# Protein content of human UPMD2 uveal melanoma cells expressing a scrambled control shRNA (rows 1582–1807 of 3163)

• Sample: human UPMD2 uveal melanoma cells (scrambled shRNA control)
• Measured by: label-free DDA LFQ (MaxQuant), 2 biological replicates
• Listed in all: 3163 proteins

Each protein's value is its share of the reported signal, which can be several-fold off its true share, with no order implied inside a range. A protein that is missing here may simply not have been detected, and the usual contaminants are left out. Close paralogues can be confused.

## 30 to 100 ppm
symbol	protein_name
AARSD1	Alanyl-tRNA editing protein Aarsd1
ABCD3	ATP-binding cassette sub-family D member 3
ACADSB	Short/branched chain specific acyl-CoA dehydrogenase, mitochondrial
ADPGK	ADP-dependent glucokinase
AGK	Acylglycerol kinase, mitochondrial
AKR7A2	Aflatoxin B1 aldehyde reductase member 2
AKT3	RAC-gamma serine/threonine-protein kinase
ALG5	Dolichyl-phosphate beta-glucosyltransferase
AMPD2	AMP deaminase 2
AQR	RNA helicase aquarius
ARL6IP5	PRA1 family protein 3
ARMCX3	Armadillo repeat-containing X-linked protein 3
ARPC5	Actin-related protein 2/3 complex subunit 5
ASPSCR1	Tether containing UBX domain for GLUT4
ATP5ME	ATP synthase F(0) complex subunit e, mitochondrial
ATXN2L	Ataxin-2-like protein
BAZ1B	Tyrosine-protein kinase BAZ1B
BTAF1	TATA-binding protein-associated factor 172
BZW2	eIF5-mimic protein 1
CBS	Cystathionine beta-synthase
CELF1	CUGBP Elav-like family member 1
CERT1	Ceramide transfer protein
CHERP	Calcium homeostasis endoplasmic reticulum protein
COG1	Conserved oligomeric Golgi complex subunit 1
COPS5	COP9 signalosome complex subunit 5
COPZ1	Coatomer subunit zeta-1
COX5A	Cytochrome c oxidase subunit 5A, mitochondrial
CPSF3	Cleavage and polyadenylation specificity factor subunit 3
CRKL	Crk-like protein
CSNK1A1/CSNK1A1L	Casein kinase I isoform alpha
CSTF1	Cleavage stimulation factor subunit 1
CTBP2	C-terminal-binding protein 2
CTSC	Dipeptidyl peptidase 1
CUL2	Cullin-2
DAP3	Small ribosomal subunit protein mS29
DDX18	ATP-dependent RNA helicase DDX18
DENR	Density-regulated protein
DERA	Deoxyribose-phosphate aldolase
DNAJA3	DnaJ homolog subfamily A member 3, mitochondrial
DPP9	Dipeptidyl peptidase 9
DSTYK	Dual serine/threonine and tyrosine protein kinase
EIF1AX	Eukaryotic translation initiation factor 1A, X-chromosomal
EIF2AK2	Interferon-induced, double-stranded RNA-activated protein kinase
EIF2B1	Translation initiation factor eIF2B subunit alpha
EIF2B3	Translation initiation factor eIF2B subunit gamma
EIF3K	Eukaryotic translation initiation factor 3 subunit K
EIF4A2	Eukaryotic initiation factor 4A-II
ENAH	Protein enabled homolog
EPB41	Protein 4.1
EPS15	Epidermal growth factor receptor substrate 15
ERGIC1	Endoplasmic reticulum-Golgi intermediate compartment protein 1
ETHE1	Persulfide dioxygenase ETHE1, mitochondrial
EXOC1	Exocyst complex component 1
EXOC2	Exocyst complex component 2
FAHD1	Oxaloacetate tautomerase FAHD1, mitochondrial
FAM98B	Protein FAM98B
FBXO22	F-box only protein 22
FIS1	Mitochondrial fission 1 protein
FKBP2	Peptidyl-prolyl cis-trans isomerase FKBP2
FLOT2	Flotillin-2
GAK	Cyclin-G-associated kinase
GALM	Galactose mutarotase
GCDH	Glutaryl-CoA dehydrogenase, mitochondrial
GCLC	Glutamate--cysteine ligase catalytic subunit
GDAP1	Ganglioside-induced differentiation-associated protein 1
GGA2	ADP-ribosylation factor-binding protein GGA2
GLB1L	Beta-galactosidase-1-like protein
GOLT1B	Vesicle transport protein GOT1B
GPC1	Glypican-1
GPHN	Gephyrin
GRIPAP1	GRIP1-associated protein 1
GTF3C5	General transcription factor 3C polypeptide 5
GUK1	Guanylate kinase
H3BN98	40S ribosomal protein S15a
HAGH	Hydroxyacylglutathione hydrolase, mitochondrial
HDGFL2	Hepatoma-derived growth factor-related protein 2
HERC4	Probable E3 ubiquitin-protein ligase HERC4
HNRNPH3	Heterogeneous nuclear ribonucleoprotein H3
HSPA14	Heat shock 70 kDa protein 14
HTATSF1	17S U2 SnRNP complex component HTATSF1
IGF2BP1	Insulin-like growth factor 2 mRNA-binding protein 1
IGSF3	Immunoglobulin superfamily member 3
INPPL1	Phosphatidylinositol 3,4,5-trisphosphate 5-phosphatase 2
IST1	IST1 homolog
ITPA	Inosine triphosphate pyrophosphatase
KIF2A	Kinesin-like protein KIF2A
KPNA6	Importin subunit alpha-7
LEO1	RNA polymerase-associated protein LEO1
LRRN4CL	LRRN4 C-terminal-like protein
LRSAM1	E3 ubiquitin-protein ligase LRSAM1
MACROD1	ADP-ribose glycohydrolase MACROD1
MAD1L1	Mitotic spindle assembly checkpoint protein MAD1
MANF	Mesencephalic astrocyte-derived neurotrophic factor
MAP1B	Microtubule-associated protein 1B
MAPK3	Mitogen-activated protein kinase 3
MCC	Colorectal mutant cancer protein
MGST1	Microsomal glutathione S-transferase 1
MICAL1	[F-actin]-monooxygenase MICAL1
MMUT	Methylmalonyl-CoA mutase, mitochondrial
MPI	Mannose-6-phosphate isomerase
MPRIP	Myosin phosphatase Rho-interacting protein
MPST	3-mercaptopyruvate sulfurtransferase
MRPL15	Large ribosomal subunit protein uL15m
MRPL38	Large ribosomal subunit protein mL38
MRPS30	Large ribosomal subunit protein mL65
MRPS9	Small ribosomal subunit protein uS9m
MTCH1	Mitochondrial carrier homolog 1
NAT10	RNA cytidine acetyltransferase
NDUFA4	Cytochrome c oxidase subunit NDUFA4
NDUFB5	NADH dehydrogenase [ubiquinone] 1 beta subcomplex subunit 5, mitochondrial
NDUFB7	NADH dehydrogenase [ubiquinone] 1 beta subcomplex subunit 7
NELFB	Negative elongation factor B
NIF3L1	NIF3-like protein 1
NOL9	Polynucleotide 5'-hydroxyl-kinase NOL9
NOLC1	Nucleolar and coiled-body phosphoprotein 1
NSDHL	Sterol-4-alpha-carboxylate 3-dehydrogenase, decarboxylating
NUP107	Nuclear pore complex protein Nup107
NYNRIN	Protein NYNRIN
PABPN1	Polyadenylate-binding protein 2
PAFAH1B2	Platelet-activating factor acetylhydrolase IB subunit alpha2
PALM2AKAP2	PALM2-AKAP2 fusion protein
PANK4	4'-phosphopantetheine phosphatase
PC	Pyruvate carboxylase, mitochondrial
PCYT1A	Choline-phosphate cytidylyltransferase A
PDP1	[Pyruvate dehydrogenase [acetyl-transferring]]-phosphatase 1, mitochondrial
PFDN1	Prefoldin subunit 1
PFN2	Profilin
PIK3R4	Phosphoinositide 3-kinase regulatory subunit 4
PIP4K2C	Phosphatidylinositol 5-phosphate 4-kinase type-2 gamma
PLAA	Phospholipase A-2-activating protein
PLRG1	Pleiotropic regulator 1
PMVK	Phosphomevalonate kinase
PNN	Pinin
POLR1B	DNA-directed RNA polymerase I subunit RPA2
PPAT	Amidophosphoribosyltransferase
PPFIA1	Liprin-alpha-1
PPIP5K2	Inositol hexakisphosphate and diphosphoinositol-pentakisphosphate kinase 2
PPOX	Protoporphyrinogen oxidase
PPP1CC	Serine/threonine-protein phosphatase PP1-gamma catalytic subunit
PPP1R12A	Protein phosphatase 1 regulatory subunit 12A
PPP2R5E	Serine/threonine-protein phosphatase 2A 56 kDa regulatory subunit epsilon isoform
PPT1	Palmitoyl-protein thioesterase 1
PREB	Guanine nucleotide-exchange factor SEC12
PSAP	Prosaposin
PSIP1	PC4 and SFRS1-interacting protein
PSMD10	26S proteasome non-ATPase regulatory subunit 10
PSMD9	26S proteasome non-ATPase regulatory subunit 9
PSPH	Phosphoserine phosphatase
PTCD1	Pentatricopeptide repeat-containing protein 1, mitochondrial
PTK7	Inactive tyrosine-protein kinase 7
PTMS	Parathymosin
PTPN1	Tyrosine-protein phosphatase non-receptor type 1
PTRH2	Peptidyl-tRNA hydrolase 2, mitochondrial
PUS7	Pseudouridylate synthase 7 homolog
PWP1	Periodic tryptophan protein 1 homolog
RASAL2	Ras GTPase-activating protein nGAP
RELA	Transcription factor p65
RHOC	Rho-related GTP-binding protein RhoC
RIC8A	Chaperone Ric-8A
RPL36	Large ribosomal subunit protein eL36
RPRD1B	Regulation of nuclear pre-mRNA domain-containing protein 1B
RPS21	Small ribosomal subunit protein eS21
RPS26/RPS26P11	Small ribosomal subunit protein eS26
SAR1A	Small COPII coat GTPase SAR1A
SARNP	SAP domain-containing ribonucleoprotein
SART1	U4/U6.U5 tri-snRNP-associated protein 1
SCAMP2	Secretory carrier-associated membrane protein 2
SCLY	Selenocysteine lyase
SCYL1	N-terminal kinase-like protein
SCYL2	SCY1-like protein 2
SEC24A	Protein transport protein Sec24A
SEC24B	Protein transport protein Sec24B
SEL1L	Protein sel-1 homolog 1
SEPHS1	Selenide, water dikinase 1
SGSH	N-sulphoglucosamine sulphohydrolase
SLC12A7	Solute carrier family 12 member 7
SLC27A1	Long-chain fatty acid transport protein 1
SLC39A7	Zinc transporter SLC39A7
SLC4A2	Anion exchange protein 2
SLC7A1	High affinity cationic amino acid transporter 1
SNRNP40	U5 small nuclear ribonucleoprotein 40 kDa protein
SNRPE	Small nuclear ribonucleoprotein E
SNX12	Sorting nexin-12
SNX18	Sorting nexin-18
SOS1	Son of sevenless homolog 1
SOX10/SOX8	Transcription factor SOX-10
SPART	Spartin
SPNS1	Protein spinster homolog 1
SRC	Proto-oncogene tyrosine-protein kinase Src
SRI	Sorcin
SRRM1	Serine/arginine repetitive matrix protein 1
SYAP1	Synapse-associated protein 1
TATDN1	Deoxyribonuclease TATDN1
TBC1D15	TBC1 domain family member 15
TBCB	Tubulin-folding cofactor B
TBL3	Transducin beta-like protein 3
TECR	Very-long-chain enoyl-CoA reductase
TEX10	Testis-expressed protein 10
THEM6	Protein THEM6
TIPRL	TIP41-like protein
TNPO3	Transportin-3
TOLLIP	Toll-interacting protein
TRAPPC11	Trafficking protein particle complex subunit 11
TRIP11	Thyroid receptor-interacting protein 11
TRMT10C	tRNA methyltransferase 10 homolog C
TRMT61A	tRNA (adenine(58)-N(1))-methyltransferase catalytic subunit TRMT61A
TUBB3	Tubulin beta-3 chain
TXNDC17	Thioredoxin domain-containing protein 17
UBA5	Ubiquitin-like modifier-activating enzyme 5
UBR5	E3 ubiquitin-protein ligase UBR5
UBXN1	UBX domain-containing protein 1
UPF2	Regulator of nonsense transcripts 2
USP24	Ubiquitin carboxyl-terminal hydrolase 24
VAMP8	Vesicle-associated membrane protein 8
VAPB	Vesicle-associated membrane protein-associated protein B/C
VBP1	Prefoldin subunit 3
VPS11	Vacuolar protein sorting-associated protein 11 homolog
VPS29	Vacuolar protein sorting-associated protein 29
VPS33B	Vacuolar protein sorting-associated protein 33B
VPS45	Vacuolar protein sorting-associated protein 45
VPS51	Vacuolar protein sorting-associated protein 51 homolog
VPS53	Vacuolar protein sorting-associated protein 53 homolog
WDR36	WD repeat-containing protein 36
XPO4	Exportin-4
YBX3	Y-box-binding protein 3
ZC3HAV1L	Zinc finger CCCH-type antiviral protein 1-like